== Homo sapiens Zinc finger protein 692 (ZNF692) ==

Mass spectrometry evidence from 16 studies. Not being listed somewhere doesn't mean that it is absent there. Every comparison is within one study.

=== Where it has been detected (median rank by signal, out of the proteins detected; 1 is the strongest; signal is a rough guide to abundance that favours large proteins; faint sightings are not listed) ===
K562 cells — no. 4300 of 7000 (2 studies, 3700 to 4900)
OPM-2 cells — no. 5500 of 8100 (1 study)

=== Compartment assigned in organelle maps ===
high-density nucleosol, including ribosome — HCC827 cells, NCI-H322 cells

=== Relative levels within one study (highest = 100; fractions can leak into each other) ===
SK-BR-3 cells 100, HCC1187 cells 89, LCC2 cells 89, HCC1569 cells 73, down to BT-549 cells 43

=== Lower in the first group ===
covalent PIN1 inhibitor CL41 vs DMSO, in cultured human cells: 1.4x (n=2)
covalent PIN1 inhibitor CL71 vs DMSO, in cultured human cells: 2x (n=2)
doxycycline-induced SPG7 E409Q vs uninduced (DMSO), in human HEK cells with inducible His-tagged SPG7: 1.6x (n=5)
compound T (48 h) vs DMSO, in human LNCaP cells: 1.8x (n=3)
RMC-7977 (168 h) vs DMSO, in human PANC-1 pancreatic cancer cells: 2.1x (n=3)
5 uM brequinar (24 h) vs DMSO, in human PaTu-8988T pancreatic cancer cells: 1.4x (n=3)
H2O2 (60 min) vs untreated, in chromatin fraction of human U2OS cells: quantified only in untreated (n=4)

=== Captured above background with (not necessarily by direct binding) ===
His6-Max pull-down vs His6-GFP control pull-down, in His6-tagged bait pull-downs on m-IMAC columns from human MCF-7 cell lysate: 3.6x (n=3, technical repeats)
CXXC1 pull-down vs IgG control, in anti-IgG, anti-CXXC1 and anti-SETD1 immunoprecipitations from human multiple myeloma cells: quantified only in CXXC1 IP (n=4)

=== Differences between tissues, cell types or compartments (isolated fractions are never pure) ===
HepG2 cells vs PH5CH hepatocytes, in Homo sapiens: 1.7x higher (n=3)

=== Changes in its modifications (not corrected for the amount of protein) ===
S231 phosphorylation (Q9BU19): DYRK1A(WT)-SFB overexpression vs parental, in human RPE-1 retinal pigment epithelial cells: 1.5x higher (n=4)
S231 phosphorylation (Q9BU19): kinase-dead DYRK1A(K188R)-SFB vs wild-type DYRK1A-SFB overexpression, in human RPE-1 retinal pigment epithelial cells: 2x lower (n=4)
S251 phosphorylation (Q9BU19): 10% serum (10 min) vs untreated, in human ML-1 cells: 13x higher (n=4)